**Angiotensin II and the protein content of mouse brain endothelial small extracellular vesicles**

Angiotensin II is the main effector peptide of the renin–angiotensin system. It acts mainly through the AT1 receptor to constrict vessels and promote inflammation, and it is linked to hypertension and cerebrovascular damage. Cultured mouse brain endothelial cells were exposed to 1 µM angiotensin II or kept as untreated controls. The small extracellular vesicles they released were isolated by ultracentrifugation and compared by label-free mass spectrometry.

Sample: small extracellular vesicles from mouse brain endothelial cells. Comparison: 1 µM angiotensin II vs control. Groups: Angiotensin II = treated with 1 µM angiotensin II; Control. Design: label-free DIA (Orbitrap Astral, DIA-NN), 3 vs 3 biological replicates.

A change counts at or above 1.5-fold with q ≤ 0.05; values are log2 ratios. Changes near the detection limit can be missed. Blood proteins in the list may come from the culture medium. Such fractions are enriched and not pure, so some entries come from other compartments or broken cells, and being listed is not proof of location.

Of 4884 proteins tested, 6 were higher and 62 lower in “Angiotensin II” than in “Control”.

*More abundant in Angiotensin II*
symbol	protein_name	log2_fold_change	q
Col5a2	Collagen alpha-2(V) chain	+2.1	0.003
Col12a1	Collagen alpha-1(XII) chain	+1.6	2e-05
Col1a1	Collagen alpha-1(I) chain	+1.2	0.0001
Col1a2	Collagen alpha-2(I) chain	+1.1	0.0003
Ccdc50	Coiled-coil domain-containing protein 50	+0.7	0.003
Exosc9	Exosome complex component RRP45	+0.7	0.04

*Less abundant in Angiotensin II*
gene	protein	log2_fold_change	q
Cfh	Complement factor H	-2.0	3e-05
Efemp1	EGF-containing fibulin-like extracellular matrix protein 1	-2.0	8e-06
Fbln5	Fibulin-5	-1.8	0.0004
Apod	Apolipoprotein D	-1.6	0.0005
C1s1	Complement C1s-1 subcomponent	-1.5	5e-05
Lgals3bp	Galectin-3-binding protein	-1.4	2e-05
Flt1	Vascular endothelial growth factor receptor 1	-1.4	0.004
Rarres1	Retinoic acid receptor responder (tazarotene induced) 1	-1.4	0.03
Serpine2	Glia-derived nexin	-1.4	0.0004
Ssc5d	Soluble scavenger receptor cysteine-rich domain-containing protein SSC5D	-1.3	0.008
Islr	Immunoglobulin superfamily containing leucine-rich repeat protein	-1.3	0.0009
Rnase4	Ribonuclease 4	-1.3	0.006
Fbn1	Fibrillin-1	-1.2	0.005
Cthrc1	Collagen triple helix repeat-containing protein 1	-1.2	0.002
Sned1	Sushi, nidogen and EGF-like domain-containing protein 1	-1.2	0.001
Efemp2	EGF-containing fibulin-like extracellular matrix protein 2	-1.1	0.0006
Timp1	Metalloproteinase inhibitor 1	-1.1	0.0001
C2	Complement C2	-1.1	2e-05
Nid1	Nidogen-1	-1.1	2e-05
Mmp19	Matrix metalloproteinase-19	-1.0	0.004
Clu	Clusterin	-1.0	0.0001
Fbln2	Fibulin-2	-1.0	0.0006
Ctsd	Cathepsin D	-1.0	0.0002
Lamb1	Laminin subunit beta-1	-1.0	3e-05
Lamc1	Laminin subunit gamma-1	-0.9	4e-05
C1ra	Complement C1r-A subcomponent	-0.9	0.003
Ecm1	Extracellular matrix protein 1	-0.9	0.02
Ctsb	Cathepsin B	-0.9	5e-05
Cemip	Cell migration-inducing and hyaluronan-binding protein	-0.9	0.0002
Mmp2	72 kDa type IV collagenase	-0.9	0.0003
Igfbp3	Insulin-like growth factor-binding protein 3	-0.9	0.01
Lox	Protein-lysine 6-oxidase	-0.9	0.003
Apoe	Apolipoprotein E	-0.9	0.0002
Lama4	Laminin subunit alpha-4	-0.9	4e-05
Sulf2	Extracellular sulfatase Sulf-2	-0.8	0.0003
Edil3	EGF-like repeat and discoidin I-like domain-containing protein 3	-0.8	0.0006
Gsn	Gelsolin	-0.8	5e-05
C1qtnf3	Complement C1q tumor necrosis factor-related protein 3	-0.8	0.0009
Fbln1	Fibulin-1	-0.8	0.0001
Col6a2	Collagen alpha-2(VI) chain	-0.8	0.002
Cp	Ceruloplasmin	-0.8	0.0003
Psap	Prosaposin	-0.7	5e-05
Serping1	Plasma protease C1 inhibitor	-0.7	0.03
Htra1	Serine protease HTRA1	-0.7	0.002
Lama2	Laminin subunit alpha-2	-0.7	0.0002
Nucb1	Nucleobindin-1	-0.7	0.01
Col4a1	Collagen alpha-1(IV) chain	-0.7	0.002
Vcan	Versican core protein	-0.7	0.0003
Pros1	Vitamin K-dependent protein S	-0.7	0.01
Rrp9	U3 small nucleolar RNA-interacting protein 2	-0.7	0.05
Cst3	Cystatin-C	-0.7	0.0004
C3	Complement C3	-0.7	0.0002
Pxdn	Peroxidasin homolog	-0.7	0.0002
Lamb2	Laminin subunit beta-2	-0.6	0.0001
Nptx1	Neuronal pentraxin-1	-0.6	0.0002
Ace	Angiotensin-converting enzyme	-0.6	0.03
Agrn	Agrin	-0.6	0.0009
Timp2	Metalloproteinase inhibitor 2	-0.6	0.01
Stab1	Stabilin-1	-0.6	0.01
Col6a1	Collagen alpha-1(VI) chain	-0.6	0.0002
Aebp1	Adipocyte enhancer-binding protein 1	-0.6	0.0003
C4b	Complement C4-B	-0.6	0.001

Most changes are decreases in secreted extracellular matrix and complement proteins after angiotensin II, among them fibulins, fibrillin-1, laminin and nidogen chains, complement factor H, C1s and C2. By contrast, fibrillar collagens I and V, and collagen XII, rise. Ultracentrifuged vesicle pellets co-sediment soluble and matrix proteins, so these shifts may partly reflect altered secretion rather than vesicle cargo alone.